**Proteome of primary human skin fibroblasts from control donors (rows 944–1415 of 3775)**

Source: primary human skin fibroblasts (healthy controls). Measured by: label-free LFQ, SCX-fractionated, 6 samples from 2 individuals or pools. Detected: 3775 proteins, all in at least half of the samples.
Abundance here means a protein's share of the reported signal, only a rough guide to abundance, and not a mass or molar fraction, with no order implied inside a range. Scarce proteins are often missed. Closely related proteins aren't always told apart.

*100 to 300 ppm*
Gene	Protein id	Description
ADSS2	P30520	Adenylosuccinate synthetase isozyme 2
AHCYL1	O43865	S-adenosylhomocysteine hydrolase-like protein 1
ARFIP1	P53367	Arfaptin-1
ARHGAP17	Q68EM7	Rho GTPase-activating protein 17
ASS1	P00966	Argininosuccinate synthase
ATP5PB	P24539	ATP synthase peripheral stalk subunit b, mitochondrial
BZW1	Q7L1Q6	eIF5-mimic protein 2
C1QBP	Q07021	Complement component 1 Q subcomponent-binding protein, mitochondrial
CHD4	Q14839	Chromodomain-helicase-DNA-binding protein 4
CHMP2A	O43633	Charged multivesicular body protein 2a
CHORDC1	Q9UHD1	Cysteine and histidine-rich domain-containing protein 1
CNP	P09543	2',3'-cyclic-nucleotide 3'-phosphodiesterase
CNPY2	F8VXJ7	Canopy FGF signaling regulator 2
COPE	O14579	Coatomer subunit epsilon
COPS3	Q9UNS2	COP9 signalosome complex subunit 3
COPZ1	P61923	Coatomer subunit zeta-1
CTNNB1	P35222	Catenin beta-1
CTSA	P10619	Lysosomal protective protein
CTSL	P07711	Procathepsin L
CUL4B	Q13620	Cullin-4B
CZIB	Q9NWV4	CXXC motif containing zinc binding protein
DDX46	Q7L014	Probable ATP-dependent RNA helicase DDX46
DNM1L	O00429	Dynamin-1-like protein
DPY30	Q9C005	Protein dpy-30 homolog
DYNC1LI1	Q9Y6G9	Cytoplasmic dynein 1 light intermediate chain 1
EHBP1	Q8NDI1	EH domain-binding protein 1
ENSA	O43768	Alpha-endosulfine
ETF1	P62495	Eukaryotic peptide chain release factor subunit 1
FARSA	Q9Y285	Phenylalanine--tRNA ligase alpha subunit
FARSB	Q9NSD9	Phenylalanine--tRNA ligase beta subunit
FBL	P22087	rRNA 2'-O-methyltransferase fibrillarin
FXR1	P51114	RNA-binding protein FXR1
GDI1	P31150	Rab GDP dissociation inhibitor alpha
GET3	O43681	ATPase GET3
GOLGA4	Q13439	Golgin subfamily A member 4
GOT1	P17174	Aspartate aminotransferase, cytoplasmic
GPX8	Q8TED1	Probable glutathione peroxidase 8
GRHPR	Q9UBQ7	Glyoxylate reductase/hydroxypyruvate reductase
GSTM2	P28161	Glutathione S-transferase Mu 2
HAGH	Q16775	Hydroxyacylglutathione hydrolase, mitochondrial
HBS1L	Q9Y450	HBS1-like protein
HEBP2	Q9Y5Z4	Heme-binding protein 2
HMOX1	P09601	Heme oxygenase 1
IGBP1	P78318	Immunoglobulin-binding protein 1
IGF2BP3	O00425	Insulin-like growth factor 2 mRNA-binding protein 3
ITGA6	P23229	Integrin alpha-6
JPT2	Q9H910	Jupiter microtubule associated homolog 2
LAMC1	P11047	Laminin subunit gamma-1
LTA4H	P09960	Leukotriene A-4 hydrolase
MAGED2	Q9UNF1	Melanoma-associated antigen D2
MCM6	Q14566	DNA replication licensing factor MCM6
METAP2	P50579	Methionine aminopeptidase 2
MKI67	P46013	Proliferation marker protein Ki-67
MRPS7	Q9Y2R9	Small ribosomal subunit protein uS7m
MYO1D	O94832	Unconventional myosin-Id
NASP	P49321	Nuclear autoantigenic sperm protein
NDUFS1	P28331	NADH-ubiquinone oxidoreductase 75 kDa subunit, mitochondrial
NEXN	Q0ZGT2	Nexilin
NMT1	P30419	Glycylpeptide N-tetradecanoyltransferase 1
NOMO2/NOMO1/NOMO3	Q5JPE7	BOS complex subunit NOMO2
NOTCH2	Q04721	Neurogenic locus notch homolog protein 2
OGDH	Q02218	2-oxoglutarate dehydrogenase complex component E1
OPTN	Q96CV9	Optineurin
PAFAH1B1	P43034	Platelet-activating factor acetylhydrolase IB subunit beta
PAFAH1B2	P68402	Platelet-activating factor acetylhydrolase IB subunit alpha2
PDXDC1	Q6P996	Pyridoxal-dependent decarboxylase domain-containing protein 1
PGRMC1	O00264	Membrane-associated progesterone receptor component 1
PRPF19	Q9UMS4	Pre-mRNA-processing factor 19
PRPF8	Q6P2Q9	Pre-mRNA-processing-splicing factor 8
PSIP1	O75475	PC4 and SFRS1-interacting protein
PSMD8	P48556	26S proteasome non-ATPase regulatory subunit 8
PSME2	Q9UL46	Proteasome activator complex subunit 2
PUF60	Q9UHX1	Poly(U)-binding-splicing factor PUF60
RAPH1	Q70E73	Ras-associated and pleckstrin homology domains-containing protein 1
RBM8A	Q9Y5S9	RNA-binding protein 8A
RBMS1	P29558	RNA-binding motif, single-stranded-interacting protein 1
RFTN1	Q14699	Raftlin
RPL35	P42766	Large ribosomal subunit protein uL29
RTRAF	Q9Y224	RNA transcription, translation and transport factor protein
RUVBL2	Q9Y230	RuvB-like 2
SDCBP	O00560	Syntenin-1
SDF2	Q99470	Stromal cell-derived factor 2
SDF4	Q9BRK5	45 kDa calcium-binding protein
SEC63	Q9UGP8	Translocation protein SEC63 homolog
SECISBP2	Q96T21	Selenocysteine insertion sequence-binding protein 2
SERPINB1	P30740	Leukocyte elastase inhibitor
SF3B3	Q15393	Splicing factor 3B subunit 3
SMC2	O95347	Structural maintenance of chromosomes protein 2
SNRPD1	P62314	Small nuclear ribonucleoprotein Sm D1
SSRP1	Q08945	FACT complex subunit SSRP1
SYNE1	Q8NF91	Nesprin-1
TARDBP	Q13148	TAR DNA-binding protein 43
TBCA	O75347	Tubulin-specific chaperone A
TFG	Q92734	Protein TFG
TIMP3	P35625	Metalloproteinase inhibitor 3
TJP1	Q07157	Tight junction protein 1
TNXB	P22105	Tenascin-X
TOR1AIP1	Q5JTV8	Torsin-1A-interacting protein 1
TPM2	Q5TCU3	Tropomyosin 2
TXLNA	P40222	Alpha-taxilin
UCHL3	P15374	Ubiquitin carboxyl-terminal hydrolase isozyme L3
VAMP3	Q15836	Vesicle-associated membrane protein 3
VPS35	Q96QK1	Vacuolar protein sorting-associated protein 35
VPS4A	Q9UN37	Vacuolar protein sorting-associated protein 4A
VPS4B	O75351	Vacuolar protein sorting-associated protein 4B
YTHDF2	Q9Y5A9	YTH domain-containing family protein 2

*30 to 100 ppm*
Symbol	Accession	Description
AAK1	Q2M2I8	AP2-associated protein kinase 1
ABCF1	Q8NE71	ATP-binding cassette sub-family F member 1
ABCF2	Q9UG63	ATP-binding cassette sub-family F member 2
ABHD14B	Q96IU4	Putative protein-lysine deacylase ABHD14B
ABI1	Q8IZP0	Abl interactor 1
ACAA1	P09110	3-ketoacyl-CoA thiolase, peroxisomal
ACBD3	Q9H3P7	Golgi resident protein GCP60
ACOT9	Q9Y305	Acyl-coenzyme A thioesterase 9, mitochondrial
ACSL4	O60488	Long-chain-fatty-acid--CoA ligase 4
ADAR	P55265	Double-stranded RNA-specific adenosine deaminase
ADD3	Q9UEY8	Gamma-adducin
ADGRE5	P48960	Adhesion G protein-coupled receptor E5
ADI1	Q9BV57	Acireductone dioxygenase
AGPS	O00116	Alkyldihydroxyacetonephosphate synthase, peroxisomal
AIFM1	O95831	Apoptosis-inducing factor 1, mitochondrial
AKR1C2	P52895	Aldo-keto reductase family 1 member C2
ALDH1B1	P30837	Aldehyde dehydrogenase X, mitochondrial
ANP32E	Q9BTT0	Acidic leucine-rich nuclear phosphoprotein 32 family member E
AP2M1	Q96CW1	AP-2 complex subunit mu
AP3B1	O00203	AP-3 complex subunit beta-1
API5	Q9BZZ5	Apoptosis inhibitor 5
APRT	P07741	Adenine phosphoribosyltransferase
ARFGAP3	Q9NP61	ADP-ribosylation factor GTPase-activating protein 3
ARPC5L	Q9BPX5	Actin-related protein 2/3 complex subunit 5-like protein
ASNS	P08243	Asparagine synthetase [glutamine-hydrolyzing]
ATAD3A	Q9NVI7	ATPase family AAA domain-containing protein 3A
ATP1B3	P54709	Sodium/potassium-transporting ATPase subunit beta-3
ATP2B1	P20020	Plasma membrane calcium-transporting ATPase 1
ATP5F1C	P36542	ATP synthase F(1) complex subunit gamma, mitochondrial
ATP5ME	P56385	ATP synthase F(0) complex subunit e, mitochondrial
ATP6V1A	P38606	V-type proton ATPase catalytic subunit A
ATP6V1B2	P21281	V-type proton ATPase subunit B, brain isoform
ATP6V1E1	P36543	V-type proton ATPase subunit E 1
ATXN2	Q99700	Ataxin-2
B4DLN1	B4DLN1	Mitochondrial dicarboxylate carrier
BAX	Q07812	Apoptosis regulator BAX
BIN1	O00499	Myc box-dependent-interacting protein 1
BLVRA	P53004	Biliverdin reductase A
BOLA2	Q9H3K6	BolA-like protein 2
BPNT1	O95861	3'(2'),5'-bisphosphate nucleotidase 1
BTF3L4	Q96K17	Transcription factor BTF3 homolog 4
CAD	P27708	Multifunctional protein CAD
CAPN1	P07384	Calpain-1 catalytic subunit
CBFB	Q13951	Core-binding factor subunit beta
CBR3	O75828	Carbonyl reductase [NADPH] 3
CCDC47	Q96A33	PAT complex subunit CCDC47
CCDC6	Q16204	Coiled-coil domain-containing protein 6
CCDC80	Q76M96	Coiled-coil domain-containing protein 80
CCN2	P29279	CCN family member 2
CDK1	P06493	Cyclin-dependent kinase 1
CELF1	Q92879	CUGBP Elav-like family member 1
CHCHD6	Q9BRQ6	MICOS complex subunit MIC25
CHMP4B	Q9H444	Charged multivesicular body protein 4b
CHMP5	Q9NZZ3	Charged multivesicular body protein 5
CLINT1	Q14677	Clathrin interactor 1
COL14A1	Q05707	Collagen alpha-1(XIV) chain
COLEC12	Q5KU26	Collectin-12
COMMD8	Q9NX08	COMM domain-containing protein 8
COMT	P21964	Catechol O-methyltransferase
COX4I1	P13073	Cytochrome c oxidase subunit 4 isoform 1, mitochondrial
COX5A	P20674	Cytochrome c oxidase subunit 5A, mitochondrial
COX7A2	P14406	Cytochrome c oxidase subunit 7A2, mitochondrial
CPNE3	O75131	Copine-3
CPPED1	Q9BRF8	Serine/threonine-protein phosphatase CPPED1
CPSF6	Q16630	Cleavage and polyadenylation specificity factor subunit 6
CRK	P46108	Adapter molecule crk
CSNK2B	P67870	Casein kinase II subunit beta
CTNNA2	P26232	Catenin alpha-2
CXCL12	P48061	Stromal cell-derived factor 1
CYB5B	O43169	Cytochrome b5 type B
CYFIP1/CYFIP2	Q7L576	Cytoplasmic FMR1-interacting protein 1
DAZAP1	Q96EP5	DAZ-associated protein 1
DCTD	P32321	Deoxycytidylate deaminase
DDB1	Q16531	DNA damage-binding protein 1
DDT/DDTL	P30046	D-dopachrome decarboxylase
DDX21	Q9NR30	Nucleolar RNA helicase 2
DDX23	Q9BUQ8	Probable ATP-dependent RNA helicase DDX23
DDX42	Q86XP3	ATP-dependent RNA helicase DDX42
DHX15	O43143	ATP-dependent RNA helicase DHX15
DKC1	O60832	H/ACA ribonucleoprotein complex subunit DKC1
DLAT	P10515	Dihydrolipoyllysine-residue acetyltransferase component of pyruvate dehydrogenase complex, mitochondrial
DNAJA2	O60884	DnaJ homolog subfamily A member 2
DNAJC8	O75937	DnaJ homolog subfamily C member 8
DNAJC9	Q8WXX5	DnaJ homolog subfamily C member 9
DNMT1	P26358	DNA (cytosine-5)-methyltransferase 1
DOCK7	Q96N67	Dedicator of cytokinesis protein 7
DPP3	Q9NY33	Dipeptidyl peptidase 3
DTYMK	P23919	Thymidylate kinase
DUSP3	P51452	Dual specificity protein phosphatase 3
DYNC1LI2	O43237	Cytoplasmic dynein 1 light intermediate chain 2
DYNLT1	P63172	Dynein light chain Tctex-type 1
EDF1	O60869	Endothelial differentiation-related factor 1
EGFR	P00533	Epidermal growth factor receptor
EIF4B	P23588	Eukaryotic translation initiation factor 4B
EIF6	P56537	Eukaryotic translation initiation factor 6
ELOB	Q15370	Elongin-B
ENAH	Q8N8S7	Protein enabled homolog
EPN1	Q9Y6I3	Epsin-1
EPS15	P42566	Epidermal growth factor receptor substrate 15
EPS15L1	Q9UBC2	Epidermal growth factor receptor substrate 15-like 1
EPS8	Q12929	Epidermal growth factor receptor kinase substrate 8
ERLIN1	O75477	Erlin-1
ERLIN2	O94905	Erlin-2
ERO1A	Q96HE7	ERO1-like protein alpha
ESYT2	A0FGR8	Extended synaptotagmin-2
ETHE1	O95571	Persulfide dioxygenase ETHE1, mitochondrial
EWSR1	Q01844	RNA-binding protein EWS
EXOC3	O60645	Exocyst complex component 3
FABP3	P05413	Fatty acid-binding protein, heart
FADD	Q13158	FAS-associated death domain protein
FAF2	Q96CS3	FAS-associated factor 2
FAHD2A/FAHD2B	Q96GK7	Oxaloacetate tautomerase FAHD2A, mitochondrial
FAM98A	Q8NCA5	Protein FAM98A
FDPS	P14324	Farnesyl pyrophosphate synthase
FGF2	P09038	Fibroblast growth factor 2
FILIP1L	Q4L180	Filamin A-interacting protein 1-like
FKBP11	Q9NYL4	Peptidyl-prolyl cis-trans isomerase FKBP11
FKBP15	Q5T1M5	FK506-binding protein 15
FKBP2	P26885	Peptidyl-prolyl cis-trans isomerase FKBP2
FKBP7	Q9Y680	Peptidyl-prolyl cis-trans isomerase FKBP7
FLOT1	O75955	Flotillin-1
FLOT2	Q14254	Flotillin-2
GATD3	P0DPI2	Glutamine amidotransferase-like class 1 domain-containing protein 3, mitochondrial
GIGYF2	Q6Y7W6	GRB10-interacting GYF protein 2
GLRX	P35754	Glutaredoxin-1
GMFB	P60983	Glia maturation factor beta
GMPS	P49915	GMP synthase [glutamine-hydrolyzing]
GNB2	P62879	Guanine nucleotide-binding protein G(I)/G(S)/G(T) subunit beta-2
GNS	P15586	N-acetylglucosamine-6-sulfatase
GOLGA2	Q08379	Golgin subfamily A member 2
GORASP2	Q9H8Y8	Golgi reassembly-stacking protein 2
GPX1	P07203	Glutathione peroxidase 1
GSR	P00390	Glutathione reductase, mitochondrial
GTF2I	P78347	General transcription factor II-I
HARS1	P12081	Histidine--tRNA ligase, cytoplasmic
HEBP1	Q9NRV9	Heme-binding protein 1
HGS	O14964	Hepatocyte growth factor-regulated tyrosine kinase substrate
HLA-A	P04439	HLA class I histocompatibility antigen, A alpha chain
HNRNPH3	P31942	Heterogeneous nuclear ribonucleoprotein H3
HNRNPLL	Q8WVV9	Heterogeneous nuclear ribonucleoprotein L-like
HOOK3	Q86VS8	Protein Hook homolog 3
HSBP1	O75506	Heat shock factor-binding protein 1
HSD17B10	Q99714	3-hydroxyacyl-CoA dehydrogenase type-2
HUWE1	Q7Z6Z7	E3 ubiquitin-protein ligase HUWE1
HYPK	Q9NX55	Huntingtin-interacting protein K
IFI16	Q16666	Gamma-interferon-inducible protein 16
IKBIP	Q70UQ0	Inhibitor of nuclear factor kappa-B kinase-interacting protein
IPO7	O95373	Importin-7
IST1	P53990	IST1 homolog
ITGB5	P18084	Integrin beta-5
ITPA	Q9BY32	Inosine triphosphate pyrophosphatase
KCTD12	Q96CX2	BTB/POZ domain-containing protein KCTD12
KPNA3	O00505	Importin subunit alpha-4
KRT7	P08729	Keratin, type II cytoskeletal 7
LAMP1	P11279	Lysosome-associated membrane glycoprotein 1
LAMTOR5	O43504	Ragulator complex protein LAMTOR5
LNPK	Q9C0E8	Endoplasmic reticulum junction formation protein lunapark
LSM2	Q9Y333	U6 snRNA-associated Sm-like protein LSm2
LUC7L2	Q9Y383	Putative RNA-binding protein Luc7-like 2
LUZP1	Q86V48	Leucine zipper protein 1
LYAR	Q9NX58	Cell growth-regulating nucleolar protein
MAP2K1	Q02750	Dual specificity mitogen-activated protein kinase kinase 1
MAP2K2	P36507	Dual specificity mitogen-activated protein kinase kinase 2
MAP7D1	Q3KQU3	MAP7 domain-containing protein 1
MARS1	P56192	Methionine--tRNA ligase, cytoplasmic
MAT2B	Q9NZL9	Methionine adenosyltransferase 2 subunit beta
MAVS	Q7Z434	Mitochondrial antiviral-signaling protein
MCM2	P49736	DNA replication licensing factor MCM2
MCM3	P25205	DNA replication licensing factor MCM3
MCM5	P33992	DNA replication licensing factor MCM5
MCM7	P33993	DNA replication licensing factor MCM7
MESD	Q14696	LRP chaperone MESD
MMP14	P50281	Matrix metalloproteinase-14
MRC2	Q9UBG0	C-type mannose receptor 2
MRPS17	Q9Y2R5	Small ribosomal subunit protein uS17m
MTA2	O94776	Metastasis-associated protein MTA2
MTHFD1L	Q6UB35	Monofunctional C1-tetrahydrofolate synthase, mitochondrial
MXRA5	Q9NR99	Matrix-remodeling-associated protein 5
MXRA7	P84157	Matrix-remodeling-associated protein 7
MYL9	P24844	Myosin regulatory light polypeptide 9
MYO18A	Q92614	Unconventional myosin-XVIIIa
MYO1E	Q12965	Unconventional myosin-Ie
MYO6	Q9UM54	Unconventional myosin-VI
MYO9B	Q13459	Unconventional myosin-IXb
NAA10	P41227	N-alpha-acetyltransferase 10
NAA15	Q9BXJ9	N-alpha-acetyltransferase 15, NatA auxiliary subunit
NAA50	Q9GZZ1	N-alpha-acetyltransferase 50
NAGK	Q9UJ70	N-acetyl-D-glucosamine kinase
NAMPT	P43490	Nicotinamide phosphoribosyltransferase
NAPG	Q99747	Gamma-soluble NSF attachment protein
NAV1	Q8NEY1	Neuron navigator 1
NCAPH	Q15003	Condensin complex subunit 2
NCEH1	Q6PIU2	Neutral cholesterol ester hydrolase 1
NDUFA8	P51970	NADH dehydrogenase [ubiquinone] 1 alpha subcomplex subunit 8
NDUFV1	P49821	NADH dehydrogenase [ubiquinone] flavoprotein 1, mitochondrial
NEK9	Q8TD19	Serine/threonine-protein kinase Nek9
NHERF1	O14745	Na(+)/H(+) exchange regulatory cofactor NHE-RF1
NIT2	Q9NQR4	Omega-amidase NIT2
NNMT	P40261	Nicotinamide N-methyltransferase
NNT	Q13423	NAD(P) transhydrogenase, mitochondrial
NOP2	P46087	28S rRNA (cytosine(4447)-C(5))-methyltransferase
NOP56	O00567	Nucleolar protein 56
NPC2	P61916	NPC intracellular cholesterol transporter 2
NPLOC4	Q8TAT6	Nuclear protein localization protein 4 homolog
NPTN	Q9Y639	Neuroplastin
NRP1	O14786	Neuropilin-1
NSUN2	Q08J23	RNA cytosine C(5)-methyltransferase NSUN2
NUCKS1	Q9H1E3	Nuclear ubiquitous casein and cyclin-dependent kinase substrate 1
NUFIP2	Q7Z417	FMR1-interacting protein NUFIP2
NUP214	P35658	Nuclear pore complex protein Nup214
NUP50	Q9UKX7	Nuclear pore complex protein Nup50
NUP62	P37198	Nuclear pore glycoprotein p62
OAT	P04181	Ornithine aminotransferase, mitochondrial
OSBPL3	Q9H4L5	Oxysterol-binding protein-related protein 3
OXSR1	O95747	Serine/threonine-protein kinase OSR1
PCNP	Q8WW12	PEST proteolytic signal-containing nuclear protein
PCOLCE	Q15113	Procollagen C-endopeptidase enhancer 1
PCYT1A	P49585	Choline-phosphate cytidylyltransferase A
PDLIM2	B3KPU0	PDZ and LIM domain 2
PDS5B	Q9NTI5	Sister chromatid cohesion protein PDS5 homolog B
PDZRN3	Q9UPQ7	E3 ubiquitin-protein ligase PDZRN3
PFDN1	O60925	Prefoldin subunit 1
PFDN5	Q99471	Prefoldin subunit 5
PFDN6	O15212	Prefoldin subunit 6
PFKL	P17858	ATP-dependent 6-phosphofructokinase, liver type
PHF5A	Q7RTV0	PHD finger-like domain-containing protein 5A
PIP4K2A	P48426	Phosphatidylinositol 5-phosphate 4-kinase type-2 alpha
PITPNA	Q00169	Phosphatidylinositol transfer protein alpha isoform
PLOD2	E7ETU9	Procollagen-lysine,2-oxoglutarate 5-dioxygenase 2
PLOD3	O60568	Multifunctional procollagen lysine hydroxylase and glycosyltransferase LH3
PMM2	O15305	Phosphomannomutase 2
POFUT1	Q9H488	GDP-fucose protein O-fucosyltransferase 1
POLDIP3	Q9BY77	Polymerase delta-interacting protein 3
PPA2	Q9H2U2	Inorganic pyrophosphatase 2, mitochondrial
PPL	O60437	Periplakin
PPM1G	O15355	Protein phosphatase 1G
PPP1CA	P62136	Serine/threonine-protein phosphatase PP1-alpha catalytic subunit
PPP2CB	P62714	Serine/threonine-protein phosphatase 2A catalytic subunit beta isoform
PPP2R5D	Q14738	Serine/threonine-protein phosphatase 2A 56 kDa regulatory subunit delta isoform
PPP5C	P53041	Serine/threonine-protein phosphatase 5
PREP	P48147	Prolyl endopeptidase
PRKCA	P17252	Protein kinase C alpha type
PRPF40A	O75400	Pre-mRNA-processing factor 40 homolog A
PSMA3	P25788	Proteasome subunit alpha type-3
PSMB2	P49721	Proteasome subunit beta type-2
PSMB7	Q99436	Proteasome subunit beta type-7
PSMD10	O75832	26S proteasome non-ATPase regulatory subunit 10
PSMD12	O00232	26S proteasome non-ATPase regulatory subunit 12
PSMD13	Q9UNM6	26S proteasome non-ATPase regulatory subunit 13
PSMD14	O00487	26S proteasome non-ATPase regulatory subunit 14
PSMD9	O00233	26S proteasome non-ATPase regulatory subunit 9
PSPC1	Q8WXF1	Paraspeckle component 1
PTGR1	Q14914	Prostaglandin reductase 1
PTK7	Q13308	Inactive tyrosine-protein kinase 7
PTMA	P06454	Prothymosin alpha
PTMS	P20962	Parathymosin
PYCR1	P32322	Pyrroline-5-carboxylate reductase 1, mitochondrial
PYM1	Q9BRP8	Partner of Y14 and mago
QKI	Q96PU8	KH domain-containing RNA-binding protein QKI
RAB14	P61106	Ras-related protein Rab-14
RAB18	Q9NP72	Ras-related protein Rab-18
RAB2A	P61019	Ras-related protein Rab-2A
RAB3GAP1	Q15042	Rab3 GTPase-activating protein catalytic subunit
RAB5C	P51148	Ras-related protein Rab-5C
RAD50	Q92878	DNA repair protein RAD50
RAE1	P78406	mRNA export factor RAE1
RALA	P11233	Ras-related protein Ral-A
RANBP3	Q9H6Z4	Ran-binding protein 3
RBBP4	Q09028	Histone-binding protein RBBP4
RBM12	Q9NTZ6	RNA-binding protein 12
RBM25	P49756	RNA-binding protein 25
RBM39	Q14498	RNA-binding protein 39
RBM4	Q9BWF3	RNA-binding protein 4
RCC1	P18754	Regulator of chromosome condensation
RGS10	O43665	Regulator of G-protein signaling 10
RHOG	P84095	Rho-related GTP-binding protein RhoG
RNPEP	Q9H4A4	Aminopeptidase B
RPA3	P35244	Replication protein A 14 kDa subunit
RPL28	P46779	Large ribosomal subunit protein eL28
RPL36AL/RPL36A	Q969Q0	Ribosomal protein eL42-like
RPRD1B	Q9NQG5	Regulation of nuclear pre-mRNA domain-containing protein 1B
RRM1	P23921	Ribonucleoside-diphosphate reductase large subunit
RSU1	Q15404	Ras suppressor protein 1
SAE1	Q9UBE0	SUMO-activating enzyme subunit 1
SAFB	Q15424	Scaffold attachment factor B1
SCCPDH	Q8NBX0	Saccharopine dehydrogenase-like oxidoreductase
SCRN1	Q12765	Secernin-1
SCYL1	Q96KG9	N-terminal kinase-like protein
SEMA7A	O75326	Semaphorin-7A
SF3B5	Q9BWJ5	Splicing factor 3B subunit 5
SFRP1	Q8N474	Secreted frizzled-related protein 1
SH3KBP1	Q96B97	SH3 domain-containing kinase-binding protein 1
SIRPA	P78324	Tyrosine-protein phosphatase non-receptor type substrate 1
SLC25A11	Q02978	Mitochondrial 2-oxoglutarate/malate carrier protein
SLC25A24	Q6NUK1	Mitochondrial adenyl nucleotide antiporter SLC25A24
SLC25A3	Q00325	Solute carrier family 25 member 3
SLIRP	Q9GZT3	SRA stem-loop-interacting RNA-binding protein, mitochondrial
SMC1A	Q14683	Structural maintenance of chromosomes protein 1A
SMC3	Q9UQE7	Structural maintenance of chromosomes protein 3
SMC4	Q9NTJ3	Structural maintenance of chromosomes protein 4
SNRNP70	P08621	U1 small nuclear ribonucleoprotein 70 kDa
SNRPA1	P09661	U2 small nuclear ribonucleoprotein A'
SNRPE	P62304	Small nuclear ribonucleoprotein E
SNRPF	P62306	Small nuclear ribonucleoprotein F
SNX5	Q9Y5X3	Sorting nexin-5
SOD2	P04179	Superoxide dismutase [Mn], mitochondrial
SON	P18583	Protein SON
SPART	Q8N0X7	Spartin
SQSTM1	Q13501	Sequestosome-1
SRGAP1	Q7Z6B7	SLIT-ROBO Rho GTPase-activating protein 1
SRP68	Q9UHB9	Signal recognition particle subunit SRP68
SRRM1	Q8IYB3	Serine/arginine repetitive matrix protein 1
SRSF11	Q05519	Serine/arginine-rich splicing factor 11
SRSF6	Q13247	Serine/arginine-rich splicing factor 6
STAM	Q92783	Signal transducing adapter molecule 1
STAM2	O75886	Signal transducing adapter molecule 2
STK24	Q9Y6E0	Serine/threonine-protein kinase 24
STX12	Q86Y82	Syntaxin-12
STXBP1	P61764	Syntaxin-binding protein 1
STXBP3	O00186	Syntaxin-binding protein 3
SUCLG1	P53597	Succinate--CoA ligase [ADP/GDP-forming] subunit alpha, mitochondrial
SUMF2	Q8NBJ7	Inactive C-alpha-formylglycine-generating enzyme 2
SVIL	O95425	Supervillin
TFRC	P02786	Transferrin receptor protein 1
TGFB1I1	O43294	Transforming growth factor beta-1-induced transcript 1 protein
TIMM9	Q9Y5J7	Mitochondrial import inner membrane translocase subunit Tim9
TMEM119	Q4V9L6	Transmembrane protein 119
TNPO1	Q92973	Transportin-1
TOLLIP	Q9H0E2	Toll-interacting protein
TOMM34	Q15785	Mitochondrial import receptor subunit TOM34
TOP1	P11387	DNA topoisomerase 1
TOP2A	P11388	DNA topoisomerase 2-alpha
TOR1AIP2	Q8NFQ8	Torsin-1A-interacting protein 2
TP53BP1	Q12888	TP53-binding protein 1
TP53I3	Q53FA7	Quinone oxidoreductase PIG3
TPP2	P29144	Tripeptidyl-peptidase 2
TRA2B	P62995	Transformer-2 protein homolog beta
TRIM4	Q9C037	E3 ubiquitin-protein ligase TRIM4
TRIP10	Q15642	Cdc42-interacting protein 4
TRIP6	Q15654	Thyroid receptor-interacting protein 6
TRIR	Q9BQ61	Telomerase RNA component interacting RNase
TTC1	Q99614	Tetratricopeptide repeat protein 1
U2AF1	Q01081	Splicing factor U2AF 35 kDa subunit
UBE2K	P61086	Ubiquitin-conjugating enzyme E2 K
UBE2L3	P68036	Ubiquitin-conjugating enzyme E2 L3
UBE2M	P61081	NEDD8-conjugating enzyme Ubc12
UBE2Z	Q9H832	Ubiquitin-conjugating enzyme E2 Z
UBQLN1	Q9UMX0	Ubiquilin-1
UBTF	P17480	Nucleolar transcription factor 1
UBXN1	Q04323	UBX domain-containing protein 1
UFD1	Q92890	Ubiquitin recognition factor in ER-associated degradation protein 1
UQCRB	P14927	Cytochrome b-c1 complex subunit 7
VBP1	P61758	Prefoldin subunit 3
VCAN	P13611	Versican core protein
VPS28	Q9UK41	Vacuolar protein sorting-associated protein 28 homolog
VTA1	Q9NP79	Vacuolar protein sorting-associated protein VTA1 homolog
WASF2	Q9Y6W5	Actin-binding protein WASF2
WASHC2A	Q641Q2	WASH complex subunit 2A
XPNPEP1	Q9NQW7	Xaa-Pro aminopeptidase 1
XPO1	O14980	Exportin-1
YAP1	P46937	Transcriptional coactivator YAP1
YTHDF3	Q7Z739	YTH domain-containing family protein 3
ZC3HAV1	Q7Z2W4	Zinc finger CCCH-type antiviral protein 1
ZFR	Q96KR1	Zinc finger RNA-binding protein
ZNF326	Q5BKZ1	DBIRD complex subunit ZNF326
ZPR1	O75312	Zinc finger protein ZPR1